DG 15:0_18:1

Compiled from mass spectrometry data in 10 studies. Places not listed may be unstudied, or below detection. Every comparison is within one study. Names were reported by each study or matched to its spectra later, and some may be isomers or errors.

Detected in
liver (Mus musculus) | 2 studies
HEK293 cells (Homo sapiens) | 1 study
subcutaneous adipose tissue (Homo sapiens) | 1 study
visceral adipose tissue (Homo sapiens) | 1 study
stool (Homo sapiens) | 1 study
MCF-7 cells (Homo sapiens) | 1 study
T-47D cells (Homo sapiens) | 1 study
MIA PaCa-2 cells (Homo sapiens) | 1 study
adrenal gland (Mus musculus) | 1 study
brown adipose tissue (Mus musculus) | 1 study
kidney (Mus musculus) | 1 study
skeletal muscle (Mus musculus) | 1 study
small intestine (Mus musculus) | 1 study
bone marrow-derived macrophages (Mus musculus) | 1 study
adipose tissue (Mus musculus) | 1 study
perigonadal white adipose tissue (Mus musculus) | 1 study
white adipose tissue (Myotis lucifugus) | 1 study

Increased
bone marrow-derived macrophages from male C57BL/6J mice | TLR9 ligand (48 h) vs untreated | quantified only in TLR9 (n=4)
bone marrow-derived macrophages from C57BL/6J mice | TLR2 ligand (48 h) vs untreated | 3.2x (n=4)
bone marrow-derived macrophages from C57BL/6J mice | TLR3 ligand (48 h) vs untreated | 2.1x (n=4)
bone marrow-derived macrophages from C57BL/6J mice | TLR4 ligand (48 h) vs untreated | 3.2x (n=4)
bone marrow-derived macrophages from C57BL/6J mice | TLR7 ligand (48 h) vs untreated | 3.6x (n=4); this study has 2 more such comparisons
bone marrow-derived macrophages from C57BL/6J mice, wild-type | TLR4 ligand vs untreated | 2.1x (n=4)
bone marrow-derived macrophages from C57BL/6J mice, wild-type | TLR4 ligand plus interferon-gamma vs untreated | 1.6x (n=4)
bone marrow-derived macrophages from C57BL/6J mice, IFNAR knockout | TLR4 ligand vs untreated, in IFNAR knockout cells | quantified only in TLR4 (n=4)
perigonadal white adipose tissue of adult mice | adipocyte-specific HSL knockout vs control | 7.1x (n=4)

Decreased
human T-47D breast cancer cells | giredestrant plus palbociclib (7 days) vs DMSO | 1.8x (n=4)